Rattus norvegicus Nuclear transition protein 2 (Tnp2)

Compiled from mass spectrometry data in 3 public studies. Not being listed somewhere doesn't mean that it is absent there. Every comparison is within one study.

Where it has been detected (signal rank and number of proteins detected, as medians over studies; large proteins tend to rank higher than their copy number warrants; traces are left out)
- testis: rank 1400 of 4200 (2 studies, 840 to 1900)
- spermatids: rank 2700 of 4200 (1 study)
- spermatocytes: rank 2900 of 4300 (1 study)

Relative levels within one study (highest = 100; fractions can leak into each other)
- testis 100

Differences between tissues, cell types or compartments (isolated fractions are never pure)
- Rattus norvegicus | testis vs liver, both fresh frozen | quantified only in testis frozen (n=4)
- Rattus norvegicus | testis vs kidney | quantified only in testis (n=4)